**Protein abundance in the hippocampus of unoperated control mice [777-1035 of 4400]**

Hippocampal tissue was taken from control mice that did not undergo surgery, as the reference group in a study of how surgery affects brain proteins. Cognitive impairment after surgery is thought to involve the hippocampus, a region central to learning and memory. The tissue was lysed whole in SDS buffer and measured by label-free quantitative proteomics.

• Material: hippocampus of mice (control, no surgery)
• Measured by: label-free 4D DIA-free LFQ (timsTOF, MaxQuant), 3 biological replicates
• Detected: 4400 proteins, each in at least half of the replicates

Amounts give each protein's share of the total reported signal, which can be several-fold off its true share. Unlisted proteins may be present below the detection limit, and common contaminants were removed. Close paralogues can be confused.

| rank | symbol | protein name | amount (%) |
| --- | --- | --- | --- |
| 777 | Rpl3 | Large ribosomal subunit protein uL3 | 0.02 |
| 778 | Prxl2a | Peroxiredoxin-like 2A | 0.02 |
| 779 | Rtcb | RNA-splicing ligase RtcB homolog | 0.02 |
| 780 | Psma3 | Proteasome subunit alpha type-3 | 0.02 |
| 781 | Ndufs8 | NADH dehydrogenase [ubiquinone] iron-sulfur protein 8, mitochondrial | 0.02 |
| 782 | Eloc | Elongin-C | 0.02 |
| 783 | Cse1l | Exportin-2 | 0.02 |
| 784 | Pip4k2a | Phosphatidylinositol 5-phosphate 4-kinase type-2 alpha | 0.02 |
| 785 | Cops4 | COP9 signalosome complex subunit 4 | 0.02 |
| 786 | Pdia4 | Protein disulfide-isomerase A4 | 0.02 |
| 787 | Hspa1a | Heat shock 70 kDa protein 1A | 0.02 |
| 788 | Hnrnpul1 | Heterogeneous nuclear ribonucleoprotein U-like protein 1 | 0.02 |
| 789 | Ppid | Peptidyl-prolyl cis-trans isomerase D | 0.02 |
| 790 | Ndufa7 | NADH dehydrogenase [ubiquinone] 1 alpha subcomplex subunit 7 | 0.02 |
| 791 | Gdap1l1 | Ganglioside-induced differentiation-associated protein 1-like 1 | 0.02 |
| 792 | Vcl | Vinculin | 0.02 |
| 793 | Rida | 2-iminobutanoate/2-iminopropanoate deaminase | 0.02 |
| 794 | Rasal1 | RasGAP-activating-like protein 1 | 0.02 |
| 795 | Iqsec2 | IQ motif and SEC7 domain-containing protein 2 | 0.019 |
| 796 | Atic | Bifunctional purine biosynthesis protein ATIC | 0.019 |
| 797 | Lmnb1 | Lamin-B1 | 0.019 |
| 798 | Hnrnpul2 | Heterogeneous nuclear ribonucleoprotein U-like protein 2 | 0.019 |
| 799 | St13 | Hsc70-interacting protein | 0.019 |
| 800 | Twf1 | Twinfilin-1 | 0.019 |
| 801 | Snap47 | Synaptosomal-associated protein 47 | 0.019 |
| 802 | Mt3 | Metallothionein-3 | 0.019 |
| 803 | Rps9 | Small ribosomal subunit protein uS4 | 0.019 |
| 804 | Nme2 | Nucleoside diphosphate kinase B | 0.019 |
| 805 | Srr | Serine racemase | 0.019 |
| 806 | Arl8a | ADP-ribosylation factor-like protein 8A | 0.019 |
| 807 | Trim28 | Transcription intermediary factor 1-beta | 0.019 |
| 808 | Cds2 | Phosphatidate cytidylyltransferase 2 | 0.019 |
| 809 | Twf2 | Twinfilin-2 | 0.019 |
| 810 | Stum | Protein stum homolog | 0.019 |
| 811 | Cnksr2 | Connector enhancer of kinase suppressor of ras 2 | 0.019 |
| 812 | Psmc2 | 26S proteasome regulatory subunit 7 | 0.019 |
| 813 | Ahsa1 | Activator of 90 kDa heat shock protein ATPase homolog 1 | 0.019 |
| 814 | Rims1 | Regulating synaptic membrane exocytosis protein 1 | 0.019 |
| 815 | Appl1 | DCC-interacting protein 13-alpha | 0.019 |
| 816 | Cab39 | Calcium-binding protein 39 | 0.019 |
| 817 | Strap | Serine-threonine kinase receptor-associated protein | 0.019 |
| 818 | Nherf1 | Na(+)/H(+) exchange regulatory cofactor NHE-RF1 | 0.019 |
| 819 | Cops6 | COP9 signalosome complex subunit 6 | 0.019 |
| 820 | Copa | Coatomer subunit alpha | 0.019 |
| 821 | Prdx3 | Thioredoxin-dependent peroxide reductase, mitochondrial | 0.019 |
| 822 | Pacs1 | Phosphofurin acidic cluster sorting protein 1 | 0.019 |
| 823 | Mgll | Monoglyceride lipase | 0.019 |
| 824 | Nrxn3 | Neurexin-3 | 0.019 |
| 825 | Pcbp2 | Poly(rC)-binding protein 2 | 0.019 |
| 826 | Pak2 | Serine/threonine-protein kinase PAK 2 | 0.019 |
| 827 | Camk1d | Calcium/calmodulin-dependent protein kinase type 1D | 0.019 |
| 828 | Hadhb | Trifunctional enzyme subunit beta, mitochondrial | 0.019 |
| 829 | Slc32a1 | Vesicular inhibitory amino acid transporter | 0.018 |
| 830 | Ddx3x/D1Pas1 | ATP-dependent RNA helicase DDX3X | 0.018 |
| 831 | Dusp3 | Dual specificity protein phosphatase 3 | 0.018 |
| 832 | Mark2 | Serine/threonine-protein kinase MARK2 | 0.018 |
| 833 | Psmc1 | 26S proteasome regulatory subunit 4 | 0.018 |
| 834 | Maoa | Amine oxidase [flavin-containing] A | 0.018 |
| 835 | Npm1 | Nucleophosmin | 0.018 |
| 836 | Hnrnpc | Heterogeneous nuclear ribonucleoproteins C1/C2 | 0.018 |
| 837 | Dlg1 | Disks large homolog 1 | 0.018 |
| 838 | Negr1 | Neuronal growth regulator 1 | 0.018 |
| 839 | Rnh1 | Ribonuclease inhibitor | 0.018 |
| 840 | Sugt1 | Protein SGT1 homolog | 0.018 |
| 841 | Pcsk1n | ProSAAS | 0.018 |
| 842 | Cul3 | Cullin-3 | 0.018 |
| 843 | Lin7a | Protein lin-7 homolog A | 0.018 |
| 844 | Gk | Glycerol kinase | 0.018 |
| 845 | Plppr4 | Phospholipid phosphatase-related protein type 4 | 0.018 |
| 846 | Dnaja2 | DnaJ homolog subfamily A member 2 | 0.018 |
| 847 | Crip2 | Cysteine-rich protein 2 | 0.018 |
| 848 | Hagh | Hydroxyacylglutathione hydrolase, mitochondrial | 0.018 |
| 849 | Mthfd1 | C-1-tetrahydrofolate synthase, cytoplasmic | 0.018 |
| 850 | Ahcy | Adenosylhomocysteinase | 0.018 |
| 851 | Ptprd | Receptor-type tyrosine-protein phosphatase delta | 0.018 |
| 852 | Mtco1 | Cytochrome c oxidase subunit 1 | 0.018 |
| 853 | Arhgap1 | Rho GTPase-activating protein 1 | 0.018 |
| 854 | Ppp1cb | Serine/threonine-protein phosphatase PP1-beta catalytic subunit | 0.018 |
| 855 | Gsn | Gelsolin | 0.018 |
| 856 | Tceal5 | Transcription elongation factor A protein-like 5 | 0.018 |
| 857 | Ddx5 | Probable ATP-dependent RNA helicase DDX5 | 0.018 |
| 858 | Pals2 | Protein PALS2 | 0.018 |
| 859 | Agk | Acylglycerol kinase, mitochondrial | 0.018 |
| 860 | Gars1 | Glycine--tRNA ligase | 0.018 |
| 861 | Slc2a3 | Solute carrier family 2, facilitated glucose transporter member 3 | 0.018 |
| 862 | Tst | Thiosulfate sulfurtransferase | 0.018 |
| 863 | Thop1 | Thimet oligopeptidase | 0.018 |
| 864 | Pip4k2c | Phosphatidylinositol 5-phosphate 4-kinase type-2 gamma | 0.018 |
| 865 | Uchl3/Uchl4 | Ubiquitin carboxyl-terminal hydrolase isozyme L3 | 0.018 |
| 866 | Rap1gap | Rap1 GTPase-activating protein 1 | 0.018 |
| 867 | Aifm1 | Apoptosis-inducing factor 1, mitochondrial | 0.018 |
| 868 | Atp2b4 | Plasma membrane calcium-transporting ATPase 4 | 0.018 |
| 869 | Fkbp4 | Peptidyl-prolyl cis-trans isomerase FKBP4 | 0.018 |
| 870 | Grhpr | Glyoxylate reductase/hydroxypyruvate reductase | 0.018 |
| 871 | Mapk3 | Mitogen-activated protein kinase 3 | 0.018 |
| 872 | Rps16 | Small ribosomal subunit protein uS9 | 0.017 |
| 873 | Ndrg1 | Protein NDRG1 | 0.017 |
| 874 | Psmc5 | 26S proteasome regulatory subunit 8 | 0.017 |
| 875 | Eef1b | Elongation factor 1-beta | 0.017 |
| 876 | Cops3 | COP9 signalosome complex subunit 3 | 0.017 |
| 877 | Ilf2 | Interleukin enhancer-binding factor 2 | 0.017 |
| 878 | Septin2 | Septin-2 | 0.017 |
| 879 | Akr1b1 | Aldo-keto reductase family 1 member B1 | 0.017 |
| 880 | Prkar2a | cAMP-dependent protein kinase type II-alpha regulatory subunit | 0.017 |
| 881 | Mecp2 | Methyl-CpG-binding protein 2 | 0.017 |
| 882 | Shank2 | SH3 and multiple ankyrin repeat domains protein 2 | 0.017 |
| 883 | Cops2 | COP9 signalosome complex subunit 2 | 0.017 |
| 884 | Slc12a2 | Solute carrier family 12 member 2 | 0.017 |
| 885 | Pcp4 | Calmodulin regulator protein PCP4 | 0.017 |
| 886 | Cenpv | Centromere protein V | 0.017 |
| 887 | Naxe | NAD(P)H-hydrate epimerase | 0.017 |
| 888 | C1qbp | Complement component 1 Q subcomponent-binding protein, mitochondrial | 0.017 |
| 889 | Naca | Nascent polypeptide-associated complex subunit alpha, muscle-specific form | 0.017 |
| 890 | Strn | Striatin | 0.017 |
| 891 | Usp14 | Ubiquitin carboxyl-terminal hydrolase 14 | 0.017 |
| 892 | Rps18 | Small ribosomal subunit protein uS13 | 0.017 |
| 893 | Htt | Huntingtin | 0.017 |
| 894 | Psma1 | Proteasome subunit alpha type-1 | 0.017 |
| 895 | Srsf1 | Serine/arginine-rich splicing factor 1 | 0.017 |
| 896 | Rala | Ras-related protein Ral-A | 0.017 |
| 897 | Maob | Amine oxidase [flavin-containing] B | 0.017 |
| 898 | Eea1 | Early endosome antigen 1 | 0.017 |
| 899 | Mtor | Serine/threonine-protein kinase mTOR | 0.017 |
| 900 | Ptma | Prothymosin alpha | 0.017 |
| 901 | Wdr47 | WD repeat-containing protein 47 | 0.017 |
| 902 | Nap1l1 | Nucleosome assembly protein 1-like 1 | 0.017 |
| 903 | Kbtbd11 | Kelch repeat and BTB domain-containing protein 11 | 0.017 |
| 904 | Kalrn | Kalirin | 0.017 |
| 905 | Uso1 | General vesicular transport factor p115 | 0.017 |
| 906 | Dnaja1 | DnaJ homolog subfamily A member 1 | 0.017 |
| 907 | Slc6a17 | Sodium-dependent neutral amino acid transporter SLC6A17 | 0.016 |
| 908 | Gmps | GMP synthase [glutamine-hydrolyzing] | 0.016 |
| 909 | Vps13c | Intermembrane lipid transfer protein VPS13C | 0.016 |
| 910 | Mccc1 | Methylcrotonoyl-CoA carboxylase subunit alpha, mitochondrial | 0.016 |
| 911 | Rpl7a | Large ribosomal subunit protein eL8 | 0.016 |
| 912 | Brsk1 | Serine/threonine-protein kinase BRSK1 | 0.016 |
| 913 | App | Amyloid-beta precursor protein | 0.016 |
| 914 | Rhog | Rho-related GTP-binding protein RhoG | 0.016 |
| 915 | Ctsb | Cathepsin B | 0.016 |
| 916 | Ubqln1 | Ubiquilin-1 | 0.016 |
| 917 | Trio | Triple functional domain protein | 0.016 |
| 918 | Ak3 | GTP:AMP phosphotransferase AK3, mitochondrial | 0.016 |
| 919 | Iqgap2 | Ras GTPase-activating-like protein IQGAP2 | 0.016 |
| 920 | Grm3 | Metabotropic glutamate receptor 3 | 0.016 |
| 921 | Gpr158 | Metabotropic glycine receptor | 0.016 |
| 922 | Tln1 | Talin-1 | 0.016 |
| 923 | Vapb | Vesicle-associated membrane protein-associated protein B | 0.016 |
| 924 | Cacybp | Calcyclin-binding protein | 0.016 |
| 925 | Vars1 | Valine--tRNA ligase | 0.016 |
| 926 | Chl1 | Neural cell adhesion molecule L1-like protein | 0.016 |
| 927 | Psmc3 | 26S proteasome regulatory subunit 6A | 0.016 |
| 928 | Psmb1 | Proteasome subunit beta type-1 | 0.016 |
| 929 | Mfn2 | Mitofusin-2 | 0.016 |
| 930 | Fbxl16 | F-box/LRR-repeat protein 16 | 0.016 |
| 931 | Adh5 | Alcohol dehydrogenase class-3 | 0.016 |
| 932 | Hdhd2 | Haloacid dehalogenase-like hydrolase domain-containing protein 2 | 0.016 |
| 933 | Mtcl3 | Microtubule cross-linking factor 3 | 0.016 |
| 934 | Ndufs5 | NADH dehydrogenase [ubiquinone] iron-sulfur protein 5 | 0.016 |
| 935 | Ube2l3 | Ubiquitin-conjugating enzyme E2 L3 | 0.016 |
| 936 | Cacna2d3 | Voltage-dependent calcium channel subunit alpha-2/delta-3 | 0.016 |
| 937 | Apoa1 | Apolipoprotein A-I | 0.016 |
| 938 | Pa2g4 | Proliferation-associated protein 2G4 | 0.016 |
| 939 | Serpina1e | Alpha-1-antitrypsin 1-5 | 0.016 |
| 940 | Syne1 | Nesprin-1 | 0.016 |
| 941 | Prmt1 | Protein arginine N-methyltransferase 1 | 0.016 |
| 942 | Ppm1a | Protein phosphatase 1A | 0.016 |
| 943 | Mtpn | Myotrophin | 0.016 |
| 944 | Myo1d | Unconventional myosin-Id | 0.016 |
| 945 | Capn2 | Calpain-2 catalytic subunit | 0.016 |
| 946 | Etfdh | Electron transfer flavoprotein-ubiquinone oxidoreductase, mitochondrial | 0.016 |
| 947 | Rbmx | RNA-binding motif protein, X chromosome | 0.015 |
| 948 | Get3 | ATPase GET3 | 0.015 |
| 949 | Gsk3a | Glycogen synthase kinase-3 alpha | 0.015 |
| 950 | Aldh9a1 | 4-trimethylaminobutyraldehyde dehydrogenase | 0.015 |
| 951 | Ipo7 | Importin-7 | 0.015 |
| 952 | Psmb4 | Proteasome subunit beta type-4 | 0.015 |
| 953 | Itsn1 | Intersectin-1 | 0.015 |
| 954 | Ube2v1 | Ubiquitin-conjugating enzyme E2 variant 1 | 0.015 |
| 955 | Map1lc3b | Microtubule-associated protein 1 light chain 3 beta | 0.015 |
| 956 | Eif4g1 | Eukaryotic translation initiation factor 4 gamma 1 | 0.015 |
| 957 | Calb2 | Calretinin | 0.015 |
| 958 | Metap2 | Methionine aminopeptidase 2 | 0.015 |
| 959 | Sh3bgrl3 | SH3 domain-binding glutamic acid-rich-like protein 3 | 0.015 |
| 960 | Farp1 | FERM, ARHGEF and pleckstrin domain-containing protein 1 | 0.015 |
| 961 | Dync1i1 | Cytoplasmic dynein 1 intermediate chain 1 | 0.015 |
| 962 | Gria3 | Glutamate receptor 3 | 0.015 |
| 963 | Rpl6 | Large ribosomal subunit protein eL6 | 0.015 |
| 964 | Cops5 | COP9 signalosome complex subunit 5 | 0.015 |
| 965 | Txnl1 | Thioredoxin-like protein 1 | 0.015 |
| 966 | Sfxn1 | Sideroflexin-1 | 0.015 |
| 967 | Bphl | Serine hydrolase BPHL | 0.015 |
| 968 | Dpp10 | Inactive dipeptidyl peptidase 10 | 0.015 |
| 969 | Acad9 | Complex I assembly factor ACAD9, mitochondrial | 0.015 |
| 970 | Myef2 | Myelin expression factor 2 | 0.015 |
| 971 | Ivd | Isovaleryl-CoA dehydrogenase, mitochondrial | 0.015 |
| 972 | Scai | Protein SCAI | 0.015 |
| 973 | Ndrg3 | Protein NDRG3 | 0.015 |
| 974 | Gdap1 | Ganglioside-induced differentiation-associated protein 1 | 0.015 |
| 975 | Plpp3 | Phospholipid phosphatase 3 | 0.015 |
| 976 | Fus | RNA-binding protein FUS | 0.015 |
| 977 | Eif3a | Eukaryotic translation initiation factor 3 subunit A | 0.015 |
| 978 | Copb1 | Coatomer subunit beta | 0.015 |
| 979 | Csde1 | Cold shock domain-containing protein E1 | 0.015 |
| 980 | Pin1 | Peptidyl-prolyl cis-trans isomerase NIMA-interacting 1 | 0.015 |
| 981 | Ptpn11 | Tyrosine-protein phosphatase non-receptor type 11 | 0.015 |
| 982 | Acat2 | Acetyl-CoA acetyltransferase, cytosolic | 0.015 |
| 983 | Cttnbp2 | Cortactin-binding protein 2 | 0.015 |
| 984 | Cryab | Alpha-crystallin B chain | 0.015 |
| 985 | Xpo1 | Exportin-1 | 0.015 |
| 986 | Rab5a | Ras-related protein Rab-5A | 0.015 |
| 987 | Rpl7 | Large ribosomal subunit protein uL30 | 0.015 |
| 988 | Cdh2 | Cadherin-2 | 0.015 |
| 989 | Psmd12 | 26S proteasome non-ATPase regulatory subunit 12 | 0.015 |
| 990 | Cul2 | Cullin-2 | 0.015 |
| 991 | Tardbp | TAR DNA-binding protein 43 | 0.015 |
| 992 | Psma2 | Proteasome subunit alpha type-2 | 0.015 |
| 993 | Hsd17b10 | 3-hydroxyacyl-CoA dehydrogenase type-2 | 0.015 |
| 994 | Cp | Ceruloplasmin | 0.015 |
| 995 | Klc1 | Kinesin light chain 1 | 0.015 |
| 996 | Efr3b | Protein EFR3 homolog B | 0.015 |
| 997 | Nceh1 | Neutral cholesterol ester hydrolase 1 | 0.015 |
| 998 | Atp5f1d | ATP synthase F(1) complex subunit delta, mitochondrial | 0.015 |
| 999 | Crk | Adapter molecule crk | 0.015 |
| 1000 | Ube2q1 | Ubiquitin-conjugating enzyme E2 Q1 | 0.015 |
| 1001 | Ddx6 | Probable ATP-dependent RNA helicase DDX6 | 0.015 |
| 1002 | Serpinb1a | Leukocyte elastase inhibitor A | 0.015 |
| 1003 | Ly6h | Lymphocyte antigen 6H | 0.015 |
| 1004 | Rpl9 | Large ribosomal subunit protein uL6 | 0.015 |
| 1005 | Rpl10a | Large ribosomal subunit protein uL1 | 0.015 |
| 1006 | Psmd6 | 26S proteasome non-ATPase regulatory subunit 6 | 0.015 |
| 1007 | Braf | Serine/threonine-protein kinase B-raf | 0.015 |
| 1008 | Ppm1h | Protein phosphatase 1H | 0.015 |
| 1009 | Mapre2 | Microtubule-associated protein RP/EB family member 2 | 0.014 |
| 1010 | Ndufa11 | NADH dehydrogenase [ubiquinone] 1 alpha subcomplex subunit 11 | 0.014 |
| 1011 | Psmd13 | 26S proteasome non-ATPase regulatory subunit 13 | 0.014 |
| 1012 | Rcn2 | Reticulocalbin-2 | 0.014 |
| 1013 | Dgkg | Diacylglycerol kinase gamma | 0.014 |
| 1014 | Rhob | Rho-related GTP-binding protein RhoB | 0.014 |
| 1015 | Sec23a | Protein transport protein Sec23A | 0.014 |
| 1016 | Cyria | CYFIP-related Rac1 interactor A | 0.014 |
| 1017 | Rpl13 | Large ribosomal subunit protein eL13 | 0.014 |
| 1018 | Tppp3 | Tubulin polymerization-promoting protein family member 3 | 0.014 |
| 1019 | Snd1 | Staphylococcal nuclease domain-containing protein 1 | 0.014 |
| 1020 | Gabra4 | Gamma-aminobutyric acid receptor subunit alpha-4 | 0.014 |
| 1021 | Sipa1l1 | Signal-induced proliferation-associated 1-like protein 1 | 0.014 |
| 1022 | Fahd2a | Oxaloacetate tautomerase Fahd2a, mitochondrial | 0.014 |
| 1023 | Synpr | Synaptoporin | 0.014 |
| 1024 | Clip1 | CAP-Gly domain-containing linker protein 1 | 0.014 |
| 1025 | H1-4 | Histone H1.4 | 0.014 |
| 1026 | Psmd3 | 26S proteasome non-ATPase regulatory subunit 3 | 0.014 |
| 1027 | Actn2 | Alpha-actinin-2 | 0.014 |
| 1028 | Adk | Adenosine kinase | 0.014 |
| 1029 | Glrx3 | Glutaredoxin-3 | 0.014 |
| 1030 | Slc7a14 | Solute carrier family 7 member 14 | 0.014 |
| 1031 | Coro1b | Coronin-1B | 0.014 |
| 1032 | Cyfip1 | Cytoplasmic FMR1-interacting protein 1 | 0.014 |
| 1033 | Mpi | Mannose-6-phosphate isomerase | 0.014 |
| 1034 | Afg3l2 | Mitochondrial inner membrane m-AAA protease component AFG3L2 | 0.014 |
| 1035 | Hibadh | 3-hydroxyisobutyrate dehydrogenase, mitochondrial | 0.014 |